RTN4 Reticulon, Macaca fascicularis

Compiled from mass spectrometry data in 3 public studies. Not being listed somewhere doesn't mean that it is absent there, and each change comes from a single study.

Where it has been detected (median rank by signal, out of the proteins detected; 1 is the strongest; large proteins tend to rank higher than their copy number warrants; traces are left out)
* spinal cord	#78 of 5200 (1 study)
* cerebral cortex	#110 of 5300 (1 study)
* liver	#630 of 4300 (1 study)

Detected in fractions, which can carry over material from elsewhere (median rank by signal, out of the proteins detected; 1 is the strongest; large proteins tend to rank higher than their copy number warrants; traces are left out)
* cerebral cortex, synaptosomes	#240 of 7900 (1 study)